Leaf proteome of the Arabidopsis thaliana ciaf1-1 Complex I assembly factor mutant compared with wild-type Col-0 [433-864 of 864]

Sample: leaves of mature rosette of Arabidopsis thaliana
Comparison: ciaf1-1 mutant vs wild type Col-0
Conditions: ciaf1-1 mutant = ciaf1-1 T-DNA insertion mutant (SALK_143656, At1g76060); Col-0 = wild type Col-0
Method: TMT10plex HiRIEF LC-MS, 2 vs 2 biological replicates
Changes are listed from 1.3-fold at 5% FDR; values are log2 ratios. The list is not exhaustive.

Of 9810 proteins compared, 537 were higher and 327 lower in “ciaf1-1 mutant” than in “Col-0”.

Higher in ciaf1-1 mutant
At2g40240 (Pentatricopeptide repeat-containing protein At2g40240, mitochondrial)	+0.6
GPX7 (Putative glutathione peroxidase 7, chloroplastic)	+0.6
NAD7 (NADH dehydrogenase [ubiquinone] iron-sulfur protein 2)	+0.6
At1g13810 (Restriction endonuclease%2C type II-like superfamily protein)	+0.6
PCMP-E43 (Putative pentatricopeptide repeat-containing protein At3g47840)	+0.6
ASP2 (Aspartate aminotransferase, cytoplasmic isozyme 1)	+0.6
At5g60030 (Uncharacterized protein)	+0.6
At3g60415 (phosphoglycerate mutase family protein)	+0.6
At2g42710 (Ribosomal protein L1p/L10e family)	+0.6
AHB1 (Anaerobic nitrite reductase AHB1)	+0.6
At3g22670 (Pentatricopeptide repeat-containing protein At3g22670, mitochondrial)	+0.6
AT3G01740.1 (Mitochondrial ribosomal protein L37)	+0.6
AT1G54380.1 (spliceosome protein-like protein)	+0.6
PNP2 (Polyribonucleotide nucleotidyltransferase 2, mitochondrial)	+0.6
At3g18020 (Pentatricopeptide repeat-containing protein At3g18020)	+0.6
CML35 (Probable calcium-binding protein CML35)	+0.6
HIPP03 (Heavy metal-associated isoprenylated plant protein 3)	+0.6
PAD4 (Lipase-like PAD4)	+0.6
At5g15980 (Small ribosomal subunit protein mS81 (rPPR8))	+0.6
At3g52905 (Polynucleotidyl transferase%2C ribonuclease H-like superfamily protein)	+0.6
3MMP (Metalloendoproteinase 3-MMP)	+0.6
EBP2 (Probable rRNA-processing protein EBP2 homolog)	+0.6
RBG6 (Small ribosomal subunit protein mS86)	+0.6
PCMP-H12 (Pentatricopeptide repeat-containing protein At1g08070, chloroplastic)	+0.6
HIR3 (Hypersensitive-induced response protein 3)	+0.6
At4g31010 (CRS2-associated factor 1, mitochondrial)	+0.6
At5g55125 (Ribosomal protein L31)	+0.6
At5g41750 (Disease resistance protein (TIR-NBS-LRR class) family)	+0.5
At1g53460 (craniofacial development protein)	+0.5
At4g37660 (Ribosomal protein L12/ ATP-dependent Clp protease adaptor protein ClpS family protein)	+0.5
AT3G59820.1 (LETM1-like protein)	+0.5
At1g71060 (Pentatricopeptide repeat-containing protein At1g71060, mitochondrial)	+0.5
At3g02650 (Small ribosomal subunit protein mS80 (rPPR6))	+0.5
At1g02370 (Pentatricopeptide repeat-containing protein At1g02370, mitochondrial)	+0.5
At5g39840 (DExH-box ATP-dependent RNA helicase DExH18, mitochondrial)	+0.5
At1g56660 (MAEBL domain protein)	+0.5
At2g20060 (Ribosomal protein L4/L1 family)	+0.5
NFD3 (Small ribosomal subunit protein uS11m)	+0.5
AT1G24090.1 (RNase H family protein)	+0.5
At1g24240 (Ribosomal protein L19 family protein)	+0.5
PCMP-H5 (Pentatricopeptide repeat-containing protein At4g37170)	+0.5
At3g29240 (PPR containing protein (DUF179))	+0.5
MORF4 (Multiple organellar RNA editing factor 4, mitochondrial)	+0.5
At5g10070 (RNase L inhibitor protein-like protein)	+0.5
FTSH3 (ATP-dependent zinc metalloprotease FTSH 3, mitochondrial)	+0.5
NSN1 (Guanine nucleotide-binding protein-like NSN1)	+0.5
At3g51980 (ARM repeat superfamily protein)	+0.5
PCMP-E20 (Pentatricopeptide repeat-containing protein At5g08510)	+0.5
At3g06920 (Pentatricopeptide repeat-containing protein At3g06920)	+0.5
At2g21640 (marker for oxidative stress response protein)	+0.5
RH48 (Probable DEAD-box ATP-dependent RNA helicase 48)	+0.5
At2g43780 (cytochrome oxidase assembly protein)	+0.5
At5g44390 (Berberine bridge enzyme-like 25)	+0.5
GSTF2 (Glutathione S-transferase F2)	+0.5
At5g58370 (P-loop containing nucleoside triphosphate hydrolases superfamily protein)	+0.5
At2g20710 (Pentatricopeptide repeat-containing protein At2g20710, mitochondrial)	+0.5
At1g23280 (MAK16 protein-like protein)	+0.5
At3g18240 (Ribosomal protein S24/S35)	+0.5
NOP2B (26S rRNA (cytosine-C(5))-methyltransferase NOP2B)	+0.5
IOS1 (LRR receptor-like serine/threonine-protein kinase IOS1)	+0.5
At2g37230 (Large ribosomal subunit protein mL102 (rPPR5))	+0.5
At3g01790 (Ribosomal protein L13 family protein)	+0.5
At5g53070 (Ribosomal protein L9/RNase H1)	+0.5
At4g03180 (rRNA-processing protein)	+0.5
At5g27990 (Pre-rRNA-processing protein TSR2%2C conserved region)	+0.5
At4g20740 (Pentatricopeptide repeat-containing protein At4g20740)	+0.5
At2g23890 (HAD-superfamily hydrolase%2C subfamily IG%2C 5'-nucleotidase)	+0.5
RBG4 (Glycine-rich RNA-binding protein 4, mitochondrial)	+0.5
At5g27330 (Prefoldin chaperone subunit family protein)	+0.5
Mge2 (GrpE protein homolog 2, mitochondrial)	+0.5
PRFB2 (Peptide chain release factor PrfB2, chloroplastic)	+0.5
At1g06710 (Pentatricopeptide repeat-containing protein At1g06710, mitochondrial)	+0.5
BG3 (Probable glucan endo-1,3-beta-glucosidase BG3)	+0.5
At1g55890 (Small ribosomal subunit protein mS78 (rPPR3a))	+0.5
At1g05205 (hexokinase-1 protein)	+0.5
ORRM2 (Organelle RRM domain-containing protein 2, mitochondrial)	+0.5
At5g25930 (kinase family with leucine-rich repeat domain-containing protein)	+0.5
At4g30150 (Urb2/Npa2 family protein)	+0.5
AOC3 (Allene oxide cyclase 3, chloroplastic)	+0.5
At5g02050 (Mitochondrial glycoprotein family protein)	+0.5
HLP (Large ribosomal subunit protein uL14mz)	+0.5
At3g04020 (DUF2470 domain-containing protein)	+0.5
LIS (U4/U6 small nuclear ribonucleoprotein PRP4-like protein)	+0.5
AT5G42830.1 (HXXXD-type acyl-transferase family protein)	+0.5
At2g27330 (RNA-binding (RRM/RBD/RNP motifs) family protein)	+0.5
HSP90-6 (Heat shock protein 90-6, mitochondrial)	+0.5
At2g18330 (AAA-type ATPase family protein)	+0.5
At4g28360 (Ribosomal protein L22p/L17e family protein)	+0.5
SUC1 (Sucrose transport protein SUC1)	+0.5
AT1G49400.1 (Nucleic acid-binding%2C OB-fold-like protein)	+0.5
LHT1 (Lysine histidine transporter 1)	+0.5
PUMP5 (Mitochondrial uncoupling protein 5)	+0.5
AT5G56350.1 (Pyruvate kinase family protein)	+0.5
GMI1 (Structural maintenance of chromosomes flexible hinge domain-containing protein GMI1)	+0.5
At3g05130 (paramyosin-like protein)	+0.5
AERO1 (Endoplasmic reticulum oxidoreductin-1)	+0.5
PCMP-E91 (Pentatricopeptide repeat-containing protein At3g16610)	+0.5
At2g35790 (transmembrane protein)	+0.5
At1g04985 (triacylglycerol lipase-like protein)	+0.5
EFTS (Elongation factor Ts, mitochondrial)	+0.5
NOC2 (Nucleolar complex-associated protein 2)	+0.5
At4g11060 (Single-stranded DNA-binding protein, mitochondrial)	+0.5
PER37 (Peroxidase 37)	+0.5
TOM40-2 (Probable mitochondrial import receptor subunit TOM40-2)	+0.5
NOP5-1 (Probable nucleolar protein 5-1)	+0.5
ENGASE1 (Cytosolic endo-beta-N-acetylglucosaminidase 1)	+0.5
TK1B (Thymidine kinase b)	+0.5
MT-CYB (Cytochrome b)	+0.5
At2g34050 (ATP synthase F1 complex assembly factor)	+0.5
CAD1 (Probable cinnamyl alcohol dehydrogenase 1)	+0.5
At2g43110 (U3 containing 90S pre-ribosomal complex subunit)	+0.5
RBG2 (Glycine-rich RNA-binding protein 2, mitochondrial)	+0.5
CRK11 (Cysteine-rich receptor-like protein kinase 11)	+0.5
RH28 (DEAD-box ATP-dependent RNA helicase 28)	+0.5
At3g21465 (adenylyl cyclase)	+0.5
REIL2 (Cytoplasmic 60S subunit biogenesis factor REI1 homolog 2)	+0.5
At5g19300 (methyltransferase C9orf114 protein)	+0.5
At3g19010 (2-oxoglutarate (2OG) and Fe(II)-dependent oxygenase superfamily protein)	+0.5
EGC2 (EG45-like domain containing protein 2)	+0.5
At1g60640 (stress response protein)	+0.5
At5g03905 (Iron-sulfur assembly protein IscA-like 2, mitochondrial)	+0.5
SOBIR1 (Leucine-rich repeat receptor-like serine/threonine/tyrosine-protein kinase SOBIR1)	+0.5
At4g22285 (Ubiquitin C-terminal hydrolases superfamily protein)	+0.5
At4g27585 (SPFH/Band 7/PHB domain-containing membrane-associated protein family)	+0.5
At2g42190 (rho GTPase-activating gacO-like protein)	+0.5
At5g14820 (Pentatricopeptide repeat-containing protein At5g14820, mitochondrial)	+0.5
UGE2 (UDP-glucose 4-epimerase 2)	+0.5
HSP70-10 (Heat shock 70 kDa protein 10, mitochondrial)	+0.5
At1g03530 (nuclear assembly factor 1)	+0.5
NIT4 (Bifunctional nitrilase/nitrile hydratase NIT4)	+0.5
HCC1 (Protein SCO1 homolog 1, mitochondrial)	+0.5
ERG (GTP-binding protein ERG)	+0.5
EDS1 (Protein EDS1)	+0.5
At3g60980 (Pentatricopeptide repeat-containing protein At3g60980, mitochondrial)	+0.5
RPI1 (Probable ribose-5-phosphate isomerase 1)	+0.5
NRP2 (NAP1-related protein 2)	+0.5
AAO1 (Indole-3-acetaldehyde oxidase)	+0.5
FUT4 (Probable fucosyltransferase 4)	+0.5
NAC090 (NAC domain-containing protein 90)	+0.5
At4g15640 (adenylyl cyclase)	+0.5
At5g51220 (ubiquinol-cytochrome C chaperone family protein)	+0.5
At4g31810 (Small ribosomal subunit protein mS47)	+0.5
PNM1 (Small ribosomal subunit protein mL104 (rPPR9))	+0.5
AT1G61980.1 (Mitochondrial transcription termination factor family protein)	+0.5
CML12 (Calmodulin-like protein 12)	+0.5
At3g13160 (Small ribosomal subunit protein mS79 (rPPR3b))	+0.5
GET3C (ATPase GET3C)	+0.5
At2g20390 (cytochrome oxidase complex assembly protein)	+0.5
At1g79390 (centrosomal protein)	+0.5
At3g01800 (Ribosome recycling factor)	+0.5
SURF1 (Surfeit locus protein 1)	+0.5
At5g27395 (Mitochondrial inner membrane translocase complex%2C subunit Tim44-related protein)	+0.5
TGA3 (Transcription factor TGA3)	+0.5
CYP71B11 (Cytochrome P450 71B11)	+0.5
RH53 (DEAD-box ATP-dependent RNA helicase 53, mitochondrial)	+0.5
At2g29210 (splicing factor PWI domain-containing protein)	+0.5
ECT4 (YTH domain-containing protein ECT4)	+0.5
SAG101 (Senescence-associated carboxylesterase 101)	+0.5
At2g37690 (phosphoribosylaminoimidazole carboxylase%2C putative / AIR carboxylase)	+0.5
RH34 (DEAD-box ATP-dependent RNA helicase 34)	+0.5
ALB3L3 (ALBINO3-like protein 3, mitochondrial)	+0.5
At4g21705 (Pentatricopeptide repeat-containing protein At4g21705, mitochondrial)	+0.5
LON1 (Lon protease homolog 1, mitochondrial)	+0.5
At1g08845 (Ribosomal L18p/L5e family protein)	+0.5
NRP1 (NAP1-related protein 1)	+0.5
CYP89A2 (Cytochrome P450 89A2)	+0.5
IGMT3 (Indole glucosinolate O-methyltransferase 3)	+0.5
CFM9 (CRM-domain containing factor CFM9, mitochondrial)	+0.5
PP16-1 (16 kDa phloem protein 1)	+0.5
MEFG1 (Elongation factor G-1, mitochondrial)	+0.5
At5g61330 (rRNA processing protein-like protein)	+0.5
At3g51890 (Clathrin light chain 3)	+0.5
At3g13940 (DNA binding / DNA-directed RNA polymerase)	+0.5
APUM1 (Pumilio homolog 1)	+0.5
At3g60960 (Pentatricopeptide repeat-containing protein At3g60960, mitochondrial)	+0.5
At1g73940 (tumor necrosis factor receptor family protein)	+0.5
HDT1 (Histone deacetylase HDT1)	+0.5
At4g28010 (Pentatricopeptide repeat-containing protein At4g28010)	+0.5
At2g40430 (Ribosome biogenesis protein NOP53)	+0.5
BRIX1-2 (Ribosome biogenesis protein BRX1 homolog 2)	+0.5
At4g31460 (Ribosomal L28 family)	+0.4
At4g20830 (Berberine bridge enzyme-like 19)	+0.4
At3g48250 (Pentatricopeptide repeat-containing protein At3g48250, chloroplastic)	+0.4
At1g71850 (Ubiquitin carboxyl-terminal hydrolase family protein)	+0.4
At1g67850 (lysine ketoglutarate reductase trans-splicing protein (DUF707))	+0.4
At5g52380 (VASCULAR-RELATED NAC-DOMAIN 6)	+0.4
At1g60770 (Large ribosomal subunit protein mL101 (rPPR4))	+0.4
RTNLB6 (Reticulon-like protein B6)	+0.4
PER51 (Peroxidase 51)	+0.4
RBG3 (Glycine-rich RNA-binding protein 3, mitochondrial)	+0.4
RPOT1 (DNA-directed RNA polymerase 1, mitochondrial)	+0.4
UGT84A3 (UDP-glycosyltransferase 84A3)	+0.4
At5g09450 (Pentatricopeptide repeat-containing protein At5g09450, mitochondrial)	+0.4
At5g09390 (CD2-binding protein-like protein)	+0.4
At4g29950 (Ypt/Rab-GAP domain of gyp1p superfamily protein)	+0.4
At3g49320 (Metal-dependent protein hydrolase)	+0.4
NUG2 (Nuclear/nucleolar GTPase 2)	+0.4
At2g41250 (Haloacid dehalogenase-like hydrolase (HAD) superfamily protein)	+0.4
CRT3 (Calreticulin-3)	+0.4
At4g25730 (FtsJ-like methyltransferase family protein)	+0.4
At4g39880 (Ribosomal protein L23/L15e family protein)	+0.4
At2g19385 (zinc ion binding protein)	+0.4
At1g08580 ((thale cress) hypothetical protein)	+0.4
Mge1 (GrpE protein homolog 1, mitochondrial)	+0.4
At3g07195 (RPM1-interacting protein 4 (RIN4) family protein)	+0.4
At1g16870 (mitochondrial 28S ribosomal protein S29-like protein)	+0.4
At4g11160 (Translation initiation factor 2%2C small GTP-binding protein)	+0.4
AT2G29720.1 (FAD/NAD(P)-binding oxidoreductase family protein)	+0.4
PGDH2 (D-3-phosphoglycerate dehydrogenase 2, chloroplastic)	+0.4
ZFN2 (Zinc finger CCCH domain-containing protein 26)	+0.4
LA1 (La protein 1)	+0.4
At1g13470 ((thale cress) hypothetical protein)	+0.4
PUB2 (U-box domain-containing protein 2)	+0.4
At5g05990 (Mitochondrial glycoprotein family protein)	+0.4
At1g05430 (Uncharacterized protein At1g05430)	+0.4
AT5G04895.1 (DEA(D/H)-box RNA helicase family protein)	+0.4
LLP (Lectin-like protein)	+0.4
TIM23-1 (Mitochondrial import inner membrane translocase subunit TIM23-1)	+0.4
DJ1E (DJ-1 protein homolog E)	+0.4
OM64 (Outer envelope protein 64, mitochondrial)	+0.4
At5g57120 (nucleolar/coiled-body phosphoprotein)	+0.4
RPS7 (Small ribosomal subunit protein uS7m)	+0.4
EMB1796 (Pentatricopeptide repeat-containing protein At3g49240, mitochondrial)	+0.4
NOC3 (Nucleolar complex-associated protein 3)	+0.4
AT5G66860.1 (Ribosomal protein L25/Gln-tRNA synthetase%2C anti-codon-binding domain-containing protein)	+0.4
PHB1 (Prohibitin-1, mitochondrial)	+0.4
ELF5A-1 (Eukaryotic translation initiation factor 5A-1)	+0.4
AT3G43590.1 (zinc knuckle (CCHC-type) family protein)	+0.4
At5g18475 (Pentatricopeptide repeat-containing protein At5g18475)	+0.4
MORF8 (Multiple organellar RNA editing factor 8, chloroplastic/mitochondrial)	+0.4
AT4G29520.1 (nucleophosmin)	+0.4
SSL6 (Protein STRICTOSIDINE SYNTHASE-LIKE 6)	+0.4
ICP55 (Intermediate cleaving peptidase 55, mitochondrial)	+0.4
At4g35850 (Pentatricopeptide repeat-containing protein At4g35850, mitochondrial)	+0.4
At5g26800 (xaa-pro aminopeptidase P)	+0.4
NUDT7 (Nudix hydrolase 7)	+0.4
At1g14620 (decoy)	+0.4
AT5G51080.3 (RNase H family protein)	+0.4
At4g22530 (S-adenosyl-L-methionine-dependent methyltransferases superfamily protein)	+0.4
At1g03100 (Pentatricopeptide repeat-containing protein At1g03100, mitochondrial)	+0.4
At2g40780 (Nucleic acid-binding%2C OB-fold-like protein)	+0.4
At1g30680 (Twinkle homolog protein, chloroplastic/mitochondrial)	+0.4
At2g31060 (elongation factor family protein)	+0.4
SRL1 (Pre-mRNA splicing factor SR-like 1)	+0.4
At1g31130 (polyadenylate-binding protein 1-B-binding protein)	+0.4
At1g80890 (GAG1At protein)	+0.4
SNAP33 (SNAP25 homologous protein SNAP33)	+0.4
CPK6 (Calcium-dependent protein kinase 6)	+0.4
AT5G55100.12 (SWAP (Suppressor-of-White-APricot)/surp domain-containing protein)	+0.4
RPS19 (Small ribosomal subunit protein uS19m)	+0.4
MDH2 (Malate dehydrogenase 2, cytoplasmic)	+0.4
TRZ3 (tRNase Z TRZ3, mitochondrial)	+0.4
RPS9M (Small ribosomal subunit protein uS9m)	+0.4
PCMP-H75 (Pentatricopeptide repeat-containing protein At2g25580)	+0.4
At3g47300 (SelT-like protein)	+0.4
At2g46320 (Mitochondrial substrate carrier family protein)	+0.4
At5g14050 (U3 small nucleolar RNA-associated protein 18 homolog)	+0.4
AT1G61970.1 (Mitochondrial transcription termination factor family protein)	+0.4
At3g15590 (Pentatricopeptide repeat-containing protein At3g15590, mitochondrial)	+0.4
MRL7 (Thioredoxin-like fold domain-containing protein MRL7, chloroplastic)	+0.4
At2g41650 ((thale cress) hypothetical protein)	+0.4
PPDK (Pyruvate, phosphate dikinase 1, chloroplastic)	+0.4
RLP32 (Receptor-like protein 32)	+0.4
PCMP-E69 (Pentatricopeptide repeat-containing protein At1g74600, chloroplastic)	+0.4
At2g47680 (DExH-box ATP-dependent RNA helicase DExH8)	+0.4
At5g54860 (Probable folate-biopterin transporter 4)	+0.4
At1g62010 (Mitochondrial transcription termination factor family protein)	+0.4
At1g72940 (Toll-Interleukin-Resistance (TIR) domain-containing protein)	+0.4
ALA10 (Phospholipid-transporting ATPase 10)	+0.4
At5g39960 (GTP-binding protein)	+0.4
At4g01990 (Pentatricopeptide repeat-containing protein At4g01990, mitochondrial)	+0.4
PPAN (Peter Pan-like protein)	+0.4
WDR12 (Ribosome biogenesis protein WDR12 homolog)	+0.4
CYP19-3 (Peptidyl-prolyl cis-trans isomerase CYP19-3)	+0.4
NFD5 (Small ribosomal subunit protein mS77 (rPPR2))	+0.4
SFC1 (Mitochondrial succinate-fumarate transporter 1)	+0.4
ATJ1 (Chaperone protein dnaJ 1, mitochondrial)	+0.4
At2g20940 (transmembrane protein%2C putative (DUF1279))	+0.4
SCL31 (Scarecrow-like protein 31)	+0.4
CYP59 (Peptidyl-prolyl cis-trans isomerase CYP59)	+0.4
At2g44525 (NADH dehydrogenase ubiquinone 1 alpha subcomplex assembly factor-like protein (DUF498/DUF598))	+0.4
ACD22.3 (Alpha-crystallin domain-containing protein 22.3)	+0.4
RPA1D (Replication protein A 70 kDa DNA-binding subunit D)	+0.4
At1g53645 (hydroxyproline-rich glycoprotein family protein)	+0.4
At1g60730 (Probable aldo-keto reductase 5)	+0.4
At5g04600 (RNA-binding (RRM/RBD/RNP motifs) family protein)	+0.4
QQT2 (GPN-loop GTPase QQT2)	+0.4
AT1G15420.2 (WD repeat protein)	+0.4
At5g28460 (Pentatricopeptide repeat-containing protein At5g28460)	+0.4
AT5G42150.1 (Glutathione S-transferase family protein)	+0.4
At1g30880 (Uncharacterized protein)	+0.4
At3g01130 (ATP synthase E chain)	+0.4
At5g39800 (Mitochondrial ribosomal protein L27)	+0.4
PCMP-H63 (Pentatricopeptide repeat-containing protein At4g32450, mitochondrial)	+0.4
At4g21520 (Transducin/WD40 repeat-like superfamily protein)	+0.4
PAP1 (Probable inactive purple acid phosphatase 1)	+0.4
At4g25900 (Galactose mutarotase-like superfamily protein)	+0.4
DYW9 (Pentatricopeptide repeat-containing protein At4g30700)	+0.4
At5g02740 (Ribosomal protein S24e family protein)	+0.4
At5g13100 (Gap junction beta-4 protein)	+0.4
At2g42650 (Ribosomal protein L1p/L10e family)	+0.4
At2g07725 (Ribosomal L5P family protein)	+0.4
At1g13990 (plant/protein)	+0.4
At4g37480 (Chaperone DnaJ-domain superfamily protein)	+0.4
P4H7 (Probable prolyl 4-hydroxylase 7)	+0.4
At4g23620 (Ribosomal protein L25/Gln-tRNA synthetase%2C anti-codon-binding domain-containing protein)	+0.4
IQM4 (IQ domain-containing protein IQM4)	+0.4
RPL2-N (Large ribosomal subunit protein uL2mz, N-terminal part)	+0.4
RPN8B (26S proteasome non-ATPase regulatory subunit 7 homolog B)	+0.4
At1g64490 (DEK%2C chromatin associated protein)	+0.4
At4g31930 (Mitochondrial glycoprotein family protein)	+0.4
EMB514 (Protein EMBRYO DEFECTIVE 514)	+0.4
CB5-A (Cytochrome b5 isoform A)	+0.4
PCMP-H66 (Pentatricopeptide repeat-containing protein At2g15690, mitochondrial)	+0.4
At4g26210 (Mitochondrial ATP synthase subunit G protein)	+0.4
At5g44820 (Nucleotide-diphospho-sugar transferase family protein)	+0.4
RDM16 (Protein RDM16)	+0.4
At5g55140 (ribosomal protein L30 family protein)	+0.4
At2g33210 (Chaperonin CPN60-like 1, mitochondrial)	+0.4
At5g18440 (GATA zinc finger protein)	+0.4
LRK10L-1.3 (LEAF RUST 10 DISEASE-RESISTANCE LOCUS RECEPTOR-LIKE PROTEIN KINASE-like 1.3)	+0.4

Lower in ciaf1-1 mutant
At1g18060 (microbial collagenase)	-0.4
AT2G38780.13 (cytochrome C oxidase subunit)	-0.4
At5g44400 (Berberine bridge enzyme-like 26)	-0.4
At3g01920 (DHBP synthase RibB-like alpha/beta domain-containing protein)	-0.4
VTE1 (Tocopherol cyclase, chloroplastic)	-0.4
LYK3 (LysM domain receptor-like kinase 3)	-0.4
BETA-OHASE 2 (Beta-carotene 3-hydroxylase 2, chloroplastic)	-0.4
LAX1 (Auxin transporter-like protein 1)	-0.4
At5g01260 (Carbohydrate-binding-like fold)	-0.4
TIP1-1 (Aquaporin TIP1-1)	-0.4
ACT11 (Actin-11)	-0.4
At1g47840 (Hexokinase-like 1 protein)	-0.4
At1g64430 (Pentatricopeptide repeat (PPR) superfamily protein)	-0.4
At5g42765 (plasma membrane fusion protein)	-0.4
ENODL14 (Early nodulin-like protein 14)	-0.4
PATL4 (Patellin-4)	-0.4
AAE14 (2-succinylbenzoate--CoA ligase, chloroplastic/peroxisomal)	-0.4
At5g16010 (3-oxo-5-alpha-steroid 4-dehydrogenase family protein)	-0.4
PORA (Protochlorophyllide reductase A, chloroplastic)	-0.4
NPF2.10 (Protein NRT1/ PTR FAMILY 2.10)	-0.4
At3g10405 (vacuolar acid trehalase)	-0.4
At1g23130 (Polyketide cyclase/dehydrase and lipid transport superfamily protein)	-0.4
At2g48020 (Sugar transporter ERD6-like 7)	-0.4
RBL2 (RHOMBOID-like protein 2)	-0.4
PATL5 (Patellin-5)	-0.4
At2g34160 (Uncharacterized protein At2g34160)	-0.4
At5g10620 (Putative RNA methyltransferase At5g10620)	-0.4
TRX1 (Thioredoxin H1)	-0.4
GGH2 (Gamma-glutamyl hydrolase 2)	-0.4
PIP1-3 (Aquaporin PIP1-3)	-0.4
AT3G57220.1 (Glycosyl transferase family 4 protein)	-0.4
At1g02335 (Germin-like protein subfamily 2 member 2)	-0.4
BBD2 (Bifunctional nuclease 2)	-0.4
FKBP13 (Peptidyl-prolyl cis-trans isomerase FKBP13, chloroplastic)	-0.4
WCRKC1 (Thioredoxin-like 3-1, chloroplastic)	-0.4
TUBB6 (Tubulin beta-6 chain)	-0.4
At5g40450 (A-kinase anchor-like protein)	-0.4
At3g26085 (CAAX amino terminal protease family protein)	-0.4
DHAR3 (Glutathione S-transferase DHAR3, chloroplastic)	-0.4
At1g10640 (Pectin lyase-like superfamily protein)	-0.4
AT5G47020.1	-0.4
PXG3 (Probable peroxygenase 3)	-0.4
MLP43 (MLP-like protein 43)	-0.4
At3g05070 (Cwf18 pre-mRNA splicing factor)	-0.4
At4g18740 (Rho termination factor)	-0.4
FUM2 (Fumarate hydratase 2)	-0.4
NIK1 (Protein NSP-INTERACTING KINASE 1)	-0.4
YCF54 (Protein YCF54, chloroplastic)	-0.4
RABG2 (Ras-related protein RABG2)	-0.4
ndhL (NAD(P)H-quinone oxidoreductase subunit L, chloroplastic)	-0.4
At4g26790 (GDSL esterase/lipase At4g26790)	-0.4
CYS3 (Cysteine proteinase inhibitor 3)	-0.4
RLP51 (Receptor-like protein 51)	-0.4
RPT2 (Root phototropism protein 2)	-0.4
HMA2 (Cadmium/zinc-transporting ATPase HMA2)	-0.4
ERD10 (Dehydrin ERD10)	-0.4
At4g24930 (Thylakoid lumenal 17.9 kDa protein, chloroplastic)	-0.4
At5g35170 (Adenylate kinase 5, chloroplastic)	-0.4
FIM2 (Fimbrin-2)	-0.4
PNSB4 (Photosynthetic NDH subunit of subcomplex B 4, chloroplastic)	-0.4
At4g16770 (2-oxoglutarate (2OG) and Fe(II)-dependent oxygenase superfamily protein)	-0.4
PAE10 (Pectin acetylesterase 10)	-0.4
At5g54530 (serine protease%2C putative (Protein of unknown function%2C DUF538))	-0.4
CRK5 (CDPK-related kinase 5)	-0.4
APY5 (Probable apyrase 5)	-0.4
NPF1.1 (Protein NRT1/ PTR FAMILY 1.1)	-0.4
At4g09620 (Mitochondrial transcription termination factor family protein)	-0.4
FLA8 (Fasciclin-like arabinogalactan protein 8)	-0.4
At4g38690 (PLC-like phosphodiesterases superfamily protein)	-0.4
PIP1-1 (Aquaporin PIP1-1)	-0.4
DIM (Delta(24)-sterol reductase)	-0.4
AT3G08600.1 (transmembrane protein%2C putative (DUF1191))	-0.4
At3g16560 (Probable protein phosphatase 2C 40)	-0.4
AT5G45520.1 (Leucine-rich repeat (LRR) family protein)	-0.4
GHR1 (LRR receptor-like serine/threonine-protein kinase GHR1)	-0.4
HPT1 (Homogentisate phytyltransferase 1, chloroplastic)	-0.4
At1g73885 (AT-rich interactive domain protein)	-0.4
PAP12 (Probable plastid-lipid-associated protein 12, chloroplastic)	-0.4
DRMH1 (Dormancy-associated protein homolog 1)	-0.4
At4g15630 (CASP-like protein 1E1)	-0.4
NUDT2 (Nudix hydrolase 2)	-0.4
CYP37 (Peptidyl-prolyl cis-trans isomerase CYP37, chloroplastic)	-0.4
At4g24350 (Phosphorylase superfamily protein)	-0.4
CHI3 (Probable chalcone--flavanone isomerase 3)	-0.4
VPS32.1 (Vacuolar protein sorting-associated protein 32 homolog 1)	-0.4
EXPB3 (Expansin-B3)	-0.4
PGRL1A (PGR5-like protein 1A, chloroplastic)	-0.4
At1g80940 (Snf1 kinase interactor-like protein)	-0.4
AT4G15450.2 (Senescence/dehydration-associated protein-like protein)	-0.4
BGAL8 (Beta-galactosidase 8)	-0.4
PER63 (Peroxidase 63)	-0.4
SBT4.1 (Subtilisin-like protease SBT4.1)	-0.4
OSCA1 (Hyperosmolality-gated Ca2+ permeable channel 1.1)	-0.4
NPSN12 (Novel plant SNARE 12)	-0.4
ndhK (NAD(P)H-quinone oxidoreductase subunit K, chloroplastic)	-0.4
At4g39970 (Haloacid dehalogenase-like hydrolase domain-containing protein At4g39970)	-0.4
PORB (Protochlorophyllide reductase B, chloroplastic)	-0.4
At2g01870 (transmembrane protein)	-0.4
COR413PM1 (Cold-regulated 413 plasma membrane protein 1)	-0.4
FIM1 (Fimbrin-1)	-0.4
At4g18070 (suppressor)	-0.4
PRXQ (Peroxiredoxin Q, chloroplastic)	-0.4
At1g75280 (Isoflavone reductase homolog P3)	-0.4
KO (Ent-kaurene oxidase, chloroplastic)	-0.4
At1g62600 (Flavin-containing monooxygenase FMO GS-OX-like 4)	-0.4
At1g68590 (Small ribosomal subunit protein cS23z)	-0.4
VTC4 (Inositol-phosphate phosphatase)	-0.4
At2g35830 (ureidoglycolate hydrolase)	-0.4
atpE (ATP synthase epsilon chain, chloroplastic)	-0.4
At3g47070 (thylakoid soluble phosphoprotein)	-0.4
WSD1 (Wax ester synthase/diacylglycerol acyltransferase 1)	-0.4